Title: Clathrin light chain (clic-1), Caenorhabditis elegans [P90961]

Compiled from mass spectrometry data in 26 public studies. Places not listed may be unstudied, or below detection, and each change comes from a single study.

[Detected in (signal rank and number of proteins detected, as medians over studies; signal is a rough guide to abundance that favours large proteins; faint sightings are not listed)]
* whole organism  #460 of 3800 (7 studies, 140 to 2000)
* whole body  #840 of 5100 (5 studies, 790 to 1900)
* embryo  #520 of 1900 (1 study)
* whole animal  #810 of 4300 (3 studies, 750 to 920)
* adult worm  #730 of 2100 (1 study)
* intestine  #850 of 2100 (1 study)
* gonad  #1000 of 2500 (1 study)
* young adult  #1500 of 4900 (3 studies, 460 to 1700)
* dauer larva  #1300 of 3100 (1 study)
* larva  #1400 of 3300 (1 study)
* L4 larva  #1000 of 1700 (1 study)

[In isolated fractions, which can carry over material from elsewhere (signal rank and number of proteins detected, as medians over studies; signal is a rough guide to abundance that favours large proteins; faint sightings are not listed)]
* whole animal, polysomes  #720 of 2900 (1 study)
* whole-animal lysate, soluble fraction  #1100 of 4000 (1 study)

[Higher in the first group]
* UV-B (60 mJ/cm2, 6 h) vs mock treatment — whole L1 larvae of Caenorhabditis elegans lin-52(n771) mutants — 1.6-fold (n=5)
* day 5 vs day 1 of adulthood, wild type — whole adult C. elegans worms — 1.6-fold (n=4)

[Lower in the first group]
* added Sip1 vs no added chaperone — insoluble fraction of lysate from non-synchronized hsp-17 deletion Caenorhabditis elegans heated at 37 °C — 3.8-fold (n=4)

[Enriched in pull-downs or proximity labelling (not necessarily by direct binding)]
* GCN-1 pull-down vs N2 control — GFP-Trap pull-downs from Caenorhabditis elegans — quantified only in GCN-1 IP (n=3)
* DAF-16::TurboID pull-down vs control line pull-down, wild-type background — streptavidin pull-downs of biotinylated proteins from whole Caenorhabditis elegans animals — quantified only in DAF-16 wild type (n=3)
* DAF-16::TurboID pull-down in daf-2(e1370) vs control line pull-down — streptavidin pull-downs of biotinylated proteins from whole Caenorhabditis elegans animals — quantified only in DAF-16 daf-2 (n=3)

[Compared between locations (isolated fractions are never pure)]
* gonad vs intestine, single-worm tissue — Caenorhabditis elegans — 1.8-fold lower (n=6)